== NAD-related metabolites in the heart of male C57BL/6J mice on a control diet ==

Hearts were taken from male C57BL/6J mice after 30 weeks on a control diet and freeze-clamped at collection. A targeted LC-MS/MS panel measured NAD+ and its precursors, reduced forms and breakdown products. Nicotinamide can be methylated to 1-methylnicotinamide and then oxidized to the pyridones 2PY and 4PY, which are routes for clearing excess nicotinamide.

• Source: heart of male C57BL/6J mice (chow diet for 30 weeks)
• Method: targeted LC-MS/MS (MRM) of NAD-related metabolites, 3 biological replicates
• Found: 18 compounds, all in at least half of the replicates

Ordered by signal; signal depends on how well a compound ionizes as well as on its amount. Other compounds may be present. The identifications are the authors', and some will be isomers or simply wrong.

NAD+; NADH; Nicotinamide; ADP-ribose; Nicotinic acid adenine dinucleotide; NADPH; ATP; Cyclic ADP-ribose; 1-Methylnicotinamide; N1-Methyl-4-pyridone-3-carboxamide; NADP+; NMN; Nicotinamide mononucleotide; N1-Methyl-2-pyridone-5-carboxamide; Nicotinic acid; Nicotinamide riboside; Nicotinic acid riboside; Nicotinic acid mononucleotide.

NAD+ and NADH dominate, followed by nicotinamide and ADP-ribose, a product of NAD+-consuming enzymes. NMN and nicotinamide mononucleotide are two names for the same compound but appear as separate entries.